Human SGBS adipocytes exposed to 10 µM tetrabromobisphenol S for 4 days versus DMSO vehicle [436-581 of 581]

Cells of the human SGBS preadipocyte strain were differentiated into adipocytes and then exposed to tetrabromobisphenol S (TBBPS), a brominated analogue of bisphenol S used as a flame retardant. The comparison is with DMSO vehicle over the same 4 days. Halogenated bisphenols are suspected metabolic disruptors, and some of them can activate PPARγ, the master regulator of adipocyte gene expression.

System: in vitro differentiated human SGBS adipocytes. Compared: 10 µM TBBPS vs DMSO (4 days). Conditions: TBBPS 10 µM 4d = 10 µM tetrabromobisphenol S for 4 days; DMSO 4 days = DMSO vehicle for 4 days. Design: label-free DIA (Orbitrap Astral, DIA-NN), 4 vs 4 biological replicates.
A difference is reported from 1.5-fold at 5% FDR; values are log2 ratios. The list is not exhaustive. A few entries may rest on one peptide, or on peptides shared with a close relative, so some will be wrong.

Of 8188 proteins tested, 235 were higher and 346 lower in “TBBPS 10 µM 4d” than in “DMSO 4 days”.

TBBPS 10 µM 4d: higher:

| gene name | protein name | log2 fold change | consistent replicates |
| --- | --- | --- | --- |
| DDHD2 | Triacylglycerol hydrolase DDHD2 | +0.6 | 4/4 |
| PLAAT3 | Phospholipase A and acyltransferase 3 | +0.6 | 4/4 |
| STAU1 | Double-stranded RNA-binding protein Staufen homolog 1 | +0.6 | 4/4 |
| MYCBP | c-Myc-binding protein | +0.6 | 4/4 |
| FHIP2B | FHF complex subunit HOOK-interacting protein 2B | +0.6 | 4/4 |
| KLC2 | Kinesin light chain 2 | +0.6 | 4/4 |
| SAR1A | Small COPII coat GTPase SAR1A | +0.6 | 4/4 |
| HMBOX1 | Homeobox-containing protein 1 | +0.6 | 4/4 |
| TRAPPC14 | Trafficking protein particle complex subunit 14 | +0.6 | 4/4 |
| ATP6AP1 | V-type proton ATPase subunit S1 | +0.6 | 4/4 |
| DCAF8 | DDB1- and CUL4-associated factor 8 | +0.6 | 4/4 |
| ATG4A | Cysteine protease ATG4A | +0.6 | 4/4 |
| AURKAIP1 | Small ribosomal subunit protein mS38 | +0.6 | 4/4 |
| LGALS8 | Galectin-8 | +0.6 | 4/4 |
| GPATCH11 | G patch domain-containing protein 11 | +0.6 | 4/4 |
| GGCX | Vitamin K-dependent gamma-carboxylase | +0.6 | 4/4 |
| SVIL | Supervillin | +0.6 | 4/4 |
| FGR | Tyrosine-protein kinase Fgr | +0.6 | 4/4 |
| B3GALT6 | Beta-1,3-galactosyltransferase 6 | +0.6 | 4/4 |
| DUS2 | tRNA-dihydrouridine(20) synthase [NAD(P)+]-like | +0.6 | 4/4 |
| NEDD4L | E3 ubiquitin-protein ligase NEDD4-like | +0.6 | 4/4 |
| TLCD1 | TLC domain-containing protein 1 | +0.6 | 4/4 |
| PEX6 | Peroxisomal ATPase PEX6 | +0.6 | 4/4 |
| MACROD2 | ADP-ribose glycohydrolase MACROD2 | +0.6 | 4/4 |
| LIPE | Hormone-sensitive lipase | +0.6 | 4/4 |
| ZGPAT | Zinc finger CCCH-type with G patch domain-containing protein | +0.6 | 4/4 |
| UBE2D3 | Ubiquitin-conjugating enzyme E2 D3 | +0.6 | 4/4 |
| MRPL30 | Large ribosomal subunit protein uL30m | +0.6 | 4/4 |
| CASP7 | Caspase-7 | +0.6 | 4/4 |
| DHCR7 | 7-dehydrocholesterol reductase | +0.6 | 4/4 |

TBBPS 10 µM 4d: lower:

| gene | protein name | log2 fold change | consistent replicates |
| --- | --- | --- | --- |
| NEGR1 | Neuronal growth regulator 1 | -0.7 | 4/4 |
| SERPINE2 | Glia-derived nexin | -0.7 | 4/4 |
| H2AX | Histone H2AX | -0.7 | 4/4 |
| TRIP6 | Thyroid receptor-interacting protein 6 | -0.7 | 4/4 |
| TRIOBP | TRIO and F-actin-binding protein | -0.7 | 4/4 |
| ATP1A1 | Sodium/potassium-transporting ATPase subunit alpha-1 | -0.7 | 4/4 |
| ADAMTSL1 | ADAMTS-like protein 1 | -0.7 | 4/4 |
| P4HA2 | Prolyl 4-hydroxylase subunit alpha-2 | -0.7 | 4/4 |
| MT-ND1 | NADH-ubiquinone oxidoreductase chain 1 | -0.7 | 4/4 |
| NUDT4B | Diphosphoinositol polyphosphate phosphohydrolase NUDT4B | -0.7 | 4/4 |
| SAMD9 | Sterile alpha motif domain-containing protein 9 | -0.7 | 4/4 |
| CDS2 | Phosphatidate cytidylyltransferase 2 | -0.7 | 4/4 |
| TMEM43 | Transmembrane protein 43 | -0.7 | 4/4 |
| LPIN1 | Phosphatidate phosphatase LPIN1 | -0.7 | 4/4 |
| SRGAP1 | SLIT-ROBO Rho GTPase-activating protein 1 | -0.7 | 4/4 |
| ADAMTS1 | A disintegrin and metalloproteinase with thrombospondin motifs 1 | -0.7 | 4/4 |
| SMAD3 | Mothers against decapentaplegic homolog 3 | -0.7 | 4/4 |
| TMEM165 | Putative divalent cation/proton antiporter TMEM165 | -0.7 | 4/4 |
| HTRA3 | Serine protease HTRA3 | -0.7 | 4/4 |
| CYTH3 | Cytohesin-3 | -0.7 | 4/4 |
| ITGA5 | Integrin alpha-5 | -0.7 | 4/4 |
| MANEA | Glycoprotein endo-alpha-1,2-mannosidase | -0.7 | 4/4 |
| ATP6V0D2 | V-type proton ATPase subunit d 2 | -0.7 | 4/4 |
| ASAP2 | Arf-GAP with SH3 domain, ANK repeat and PH domain-containing protein 2 | -0.7 | 4/4 |
| FSCN1 | Fascin | -0.7 | 4/4 |
| NRP2 | Neuropilin-2 | -0.7 | 4/4 |
| NIBAN2 | Protein Niban 2 | -0.7 | 4/4 |
| ARPC1B | Actin-related protein 2/3 complex subunit 1B | -0.7 | 4/4 |
| CHTOP | Chromatin target of PRMT1 protein | -0.7 | 4/4 |
| LENG8 | Leukocyte receptor cluster member 8 | -0.7 | 4/4 |
| LIMK1 | LIM domain kinase 1 | -0.7 | 3/3 |
| TCP11L1 | T-complex protein 11-like protein 1 | -0.7 | 4/4 |
| SLC35E3 | Solute carrier family 35 member E3 | -0.7 | 4/4 |
| PAPSS2 | Bifunctional 3'-phosphoadenosine 5'-phosphosulfate synthase 2 | -0.7 | 4/4 |
| CDH11 | Cadherin-11 | -0.7 | 4/4 |
| ABCC1 | Multidrug resistance-associated protein 1 | -0.7 | 4/4 |
| STARD13 | StAR-related lipid transfer protein 13 | -0.7 | 4/4 |
| SLC67A1 | Solute carrier family 67 member A1 | -0.7 | 4/4 |
| PTK7 | Inactive tyrosine-protein kinase 7 | -0.7 | 4/4 |
| GPC6 | Glypican-6 | -0.7 | 4/4 |
| LOX | Protein-lysine 6-oxidase | -0.7 | 4/4 |
| CYP2U1 | Cytochrome P450 2U1 | -0.7 | 4/4 |
| G6PC3 | Glucose-6-phosphatase 3 | -0.7 | 4/4 |
| MYOF | Myoferlin | -0.7 | 4/4 |
| PLEC | Plectin | -0.7 | 4/4 |
| LUM | Lumican | -0.7 | 4/4 |
| ANTXR2 | Anthrax toxin receptor 2 | -0.7 | 4/4 |
| SORBS3 | Vinexin | -0.7 | 4/4 |
| LRP1B | Low-density lipoprotein receptor-related protein 1B | -0.7 | 4/4 |
| ITGBL1 | Integrin beta-like protein 1 | -0.7 | 4/4 |
| HDAC7 | Histone deacetylase 7 | -0.7 | 4/4 |
| SGCB | Beta-sarcoglycan | -0.6 | 4/4 |
| NUDT4 | Diphosphoinositol polyphosphate phosphohydrolase 2 | -0.6 | 4/4 |
| ALCAM | CD166 antigen | -0.6 | 4/4 |
| FKBP5 | Peptidyl-prolyl cis-trans isomerase FKBP5 | -0.6 | 4/4 |
| TIMP2 | Metalloproteinase inhibitor 2 | -0.6 | 4/4 |
| SGCE | Epsilon-sarcoglycan | -0.6 | 4/4 |
| SELENBP1 | Methanethiol oxidase | -0.6 | 4/4 |
| MYO18A | Unconventional myosin-XVIIIa | -0.6 | 4/4 |
| MPV17 | Mitochondrial inner membrane protein Mpv17 | -0.6 | 4/4 |
| PDCL3 | Phosducin-like protein 3 | -0.6 | 4/4 |
| TGFBI | Transforming growth factor-beta-induced protein ig-h3 | -0.6 | 4/4 |
| LAMB2 | Laminin subunit beta-2 | -0.6 | 4/4 |
| VAMP5 | Vesicle-associated membrane protein 5 | -0.6 | 4/4 |
| MCM4 | DNA replication licensing factor MCM4 | -0.6 | 4/4 |
| PPP1R9B | Neurabin-2 | -0.6 | 4/4 |
| GMIP | GEM-interacting protein | -0.6 | 4/4 |
| SDC2 | Syndecan-2 | -0.6 | 4/4 |
| SUN2 | SUN domain-containing protein 2 | -0.6 | 4/4 |
| PLXNA3 | Plexin-A3 | -0.6 | 4/4 |
| SLFN5 | Schlafen family member 5 | -0.6 | 4/4 |
| BAZ1B | Tyrosine-protein kinase BAZ1B | -0.6 | 4/4 |
| ST6GALNAC4 | Alpha-N-acetyl-neuraminyl-2,3-beta-galactosyl-1,3-N-acetyl-galactosaminide alpha-2,6-sialyltransferase | -0.6 | 4/4 |
| ENPP1 | Ectonucleotide pyrophosphatase/phosphodiesterase family member 1 | -0.6 | 4/4 |
| CAPG | Macrophage-capping protein | -0.6 | 4/4 |
| GSN | Gelsolin | -0.6 | 4/4 |
| LMO7 | LIM domain only protein 7 | -0.6 | 4/4 |
| CACNA2D1 | Voltage-dependent calcium channel subunit alpha-2/delta-1 | -0.6 | 4/4 |
| PKM | Pyruvate kinase PKM | -0.6 | 4/4 |
| AGFG2 | Arf-GAP domain and FG repeat-containing protein 2 | -0.6 | 4/4 |
| RASSF4 | Ras association domain-containing protein 4 | -0.6 | 4/4 |
| CLN6 | Ceroid-lipofuscinosis neuronal protein 6 | -0.6 | 4/4 |
| AOX1 | Aldehyde oxidase | -0.6 | 4/4 |
| FLOT1 | Flotillin-1 | -0.6 | 4/4 |
| DNAJC5 | DnaJ homolog subfamily C member 5 | -0.6 | 4/4 |
| ANKRD35 | Ankyrin repeat domain-containing protein 35 | -0.6 | 4/4 |
| ITGB5 | Integrin beta-5 | -0.6 | 4/4 |
| IGSF8 | Immunoglobulin superfamily member 8 | -0.6 | 4/4 |
| CLIP4 | CAP-Gly domain-containing linker protein 4 | -0.6 | 4/4 |
| CERCAM | Inactive glycosyltransferase 25 family member 3 | -0.6 | 4/4 |
| FBN1 | Fibrillin-1 | -0.6 | 4/4 |
| FLNA | Filamin-A | -0.6 | 4/4 |
| SYNE3 | Nesprin-3 | -0.6 | 4/4 |
| SMS | Spermine synthase | -0.6 | 4/4 |
| SH3BP2 | SH3 domain-binding protein 2 | -0.6 | 4/4 |
| RRAS2 | Ras-related protein R-Ras2 | -0.6 | 4/4 |
| ADAMTS5 | A disintegrin and metalloproteinase with thrombospondin motifs 5 | -0.6 | 4/4 |
| MAP2K6 | Dual specificity mitogen-activated protein kinase kinase 6 | -0.6 | 4/4 |
| MYLK | Myosin light chain kinase, smooth muscle | -0.6 | 4/4 |
| SLC39A14 | Metal cation symporter ZIP14 | -0.6 | 4/4 |
| CMTM3 | CKLF-like MARVEL transmembrane domain-containing protein 3 | -0.6 | 4/4 |
| MARK3 | MAP/microtubule affinity-regulating kinase 3 | -0.6 | 4/4 |
| MVP | Major vault protein | -0.6 | 4/4 |
| RAB34 | Ras-related protein Rab-34 | -0.6 | 4/4 |
| FLNC | Filamin-C | -0.6 | 4/4 |
| GASK1B | Golgi-associated kinase 1B | -0.6 | 4/4 |
| IRF2BP2 | Interferon regulatory factor 2-binding protein 2 | -0.6 | 4/4 |
| LRIG1 | Leucine-rich repeats and immunoglobulin-like domains protein 1 | -0.6 | 4/4 |
| PLAUR | Urokinase plasminogen activator surface receptor | -0.6 | 4/4 |
| CTDSPL | CTD small phosphatase-like protein | -0.6 | 4/4 |
| TMEM63A | Mechanosensitive cation channel TMEM63A | -0.6 | 4/4 |
| PTGES3 | Prostaglandin E synthase 3 | -0.6 | 4/4 |
| CCND1 | G1/S-specific cyclin-D1 | -0.6 | 4/4 |
| EHBP1L1 | EH domain-binding protein 1-like protein 1 | -0.6 | 4/4 |
| RBFOX2 | RNA binding protein fox-1 homolog 2 | -0.6 | 4/4 |
| CBR3 | Carbonyl reductase [NADPH] 3 | -0.6 | 4/4 |